## Rattus norvegicus Pa2g4 Proliferation-associated protein 2G4

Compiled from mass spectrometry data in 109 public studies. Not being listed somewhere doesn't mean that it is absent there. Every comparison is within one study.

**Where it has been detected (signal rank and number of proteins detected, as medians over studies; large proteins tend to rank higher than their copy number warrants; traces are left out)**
thymus  #77 of 3800 (1 study)
heart primordium  #140 of 7200 (1 study)
spermatocytes  #110 of 4300 (1 study)
spermatids  #130 of 4200 (1 study)
astrocytes  #130 of 3700 (1 study)
INS-1 832/13 cells  #120 of 3200 (1 study)
primitive heart tube  #190 of 7100 (1 study)
RCS cells  #180 of 3400 (1 study)
INS-1E cells  #260 of 6300 (2 studies, 160 to 360)
PC12 cells  #200 of 3600 (3 studies, 190 to 820)
cultured neuronal cells  #260 of 6300 (1 study)
INS-1 cells  #250 of 5000 (1 study)
oligodendrocyte precursor cells  #250 of 3400 (1 study)
NR8383 cells  #280 of 3700 (2 studies, 220 to 350)
cortical neurons  #280 of 3300 (2 studies, 200 to 360)
prostate  #320 of 3900 (1 study)
testis  #290 of 3000 (4 studies, 240 to 380)
Sertoli cells  #360 of 4400 (1 study)
ovary  #290 of 2400 (1 study)
cardiomyocyte-neuron co-culture  #300 of 2500 (1 study)
NR8383 macrophages  #230 of 1300 (1 study)
cardiomyocytes  #430 of 3500 (4 studies, 240 to 730)
spleen  #410 of 2600 (1 study)
R28 cells  #540 of 4200 (1 study)
medial prefrontal cortex  #570 of 4500 (1 study)
lateral septum  #540 of 3800 (1 study)
left atrium  #710 of 5600 (1 study)
submandibular gland  #660 of 4700 (1 study)
ependymal cells  #340 of 1100 (1 study)
lung  #720 of 5100 (3 studies, 560 to 730)
C6 cells  #330 of 1100 (2 studies, 250 to 420)
right atrium  #790 of 5700 (1 study)
cardiac fibroblasts  #550 of 2800 (1 study)
kidney tubules  #840 of 5900 (1 study)
left ventricle  #810 of 5400 (1 study)
visual cortex  #490 of 1900 (1 study)
kidney  #710 of 4000 (6 studies, 500 to 830)
right ventricle  #670 of 3200 (2 studies, 590 to 750)
colon  #510 of 1800 (1 study)
neurointermediate lobe of pituitary  #1000 of 7400 (2 studies, 840 to 1200)
glomerulus  #1000 of 6200 (1 study)
skeletal muscle  #650 of 2600 (2 studies, 560 to 740)
heart ventricle  #600 of 2100 (1 study)
frontal cortex  #1000 of 5800 (2 studies, 660 to 1400)
bone marrow mesenchymal stromal cells  #1200 of 7300 (1 study)
medial amygdala  #910 of 4500 (1 study)
trigeminal ganglion  #950 of 4800 (1 study)
heart  #880 of 4000 (11 studies, middle half 830 to 1100)
hippocampus  #900 of 4200 (10 studies, middle half 850 to 1000)
liver  #780 of 3000 (14 studies, middle half 600 to 850)
nucleus accumbens  #1100 of 5900 (2 studies, 740 to 1500)
retina  #380 of 690 (1 study)
cerebral cortex  #970 of 3900 (1 study)
heart left ventricle  #900 of 3300 (4 studies, 540 to 1300)
spinal cord  #1200 of 5500 (4 studies, 790 to 2500)
atrial cardiomyocytes  #1100 of 4400 (1 study)
brain  #980 of 3200 (9 studies, middle half 960 to 1100)
neocortex  #1000 of 3300 (1 study)
cerebellum molecular layer  #1300 of 5100 (1 study)
cerebellar white matter  #1300 of 4900 (1 study)
muscle  #700 of 1400 (1 study)
primary hepatocytes  #900 of 2200 (1 study)
cochlea  #890 of 2000 (1 study)
bronchoalveolar lavage fluid  #690 of 1100 (1 study)
biotube graft  #1000 of 1600 (1 study)

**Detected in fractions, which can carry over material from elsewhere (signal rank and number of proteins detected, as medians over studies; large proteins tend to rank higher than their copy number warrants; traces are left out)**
INS-1E cells, membranes  #300 of 9300 (1 study)
INS-1E cells, cytoplasm  #320 of 6800 (1 study)
right ventricle, mitochondria  #320 of 2500 (1 study)
PC12 cells, culture medium  #290 of 1900 (1 study)
INS-1E cells, nucleus  #690 of 9300 (1 study)
cultured neuronal cells, culture medium  #400 of 2900 (1 study)
NR8383 cells, culture medium  #220 of 780 (1 study)
forebrain, nucleus  #230 of 850 (1 study)
cultured neurons, membranes  #500 of 2300 (1 study)
juxtamedullary renal cortex, depleted of abundant proteins  #410 of 1500 (1 study)
frontal cortex, synaptosomes  #880 of 6700 (1 study)
outer renal cortex, depleted of abundant proteins  #420 of 1500 (1 study)
hippocampus, synaptosomes  #600 of 2100 (1 study)
L6 myoblasts, membranes  #1400 of 6200 (1 study)
liver, microsomes  #1300 of 5400 (1 study)
hippocampus, synaptoneurosomes  #1100 of 3800 (1 study)

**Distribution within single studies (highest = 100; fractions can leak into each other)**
testis 100, spleen 70, liver 52, kidney 46, down to heart 26
testis 100, kidney 53, skeletal muscle 46, lung 41
testis 100, kidney 50, liver 48, brain 39
fractions of INS-1E cells: cytoplasm 100, membranes 82, whole 63, nucleus 49

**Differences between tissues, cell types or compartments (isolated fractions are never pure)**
skeletal muscle vs liver, both fresh frozen [Rattus norvegicus]: 1.7-fold lower (n=4)
testis vs liver, both fresh frozen [Rattus norvegicus]: 2.3-fold higher (n=4)
testis vs kidney [Rattus norvegicus]: 1.9-fold higher (n=4)
testis vs liver [Rattus norvegicus]: 2-fold higher (n=3)